# alpha-actinin-4 (NP_001382966.1) in Gallus gallus

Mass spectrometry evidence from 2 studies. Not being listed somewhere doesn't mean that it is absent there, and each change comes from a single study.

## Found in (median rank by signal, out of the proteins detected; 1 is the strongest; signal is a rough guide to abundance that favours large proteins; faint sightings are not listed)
• upper beak epithelium	rank 130 of 1500 (1 study)
• DF-1 cells	rank 250 of 2800 (1 study)
• egg tooth	rank 230 of 1400 (1 study)
• DF-1 cells (Gallus gallus with Infectious bursal disease virus)	rank 520 of 2900 (1 study)

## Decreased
• SILAC-labelled chicken DF-1 fibroblast cells | chicken type I interferon (6 h) vs mock | 1.8× (n=2)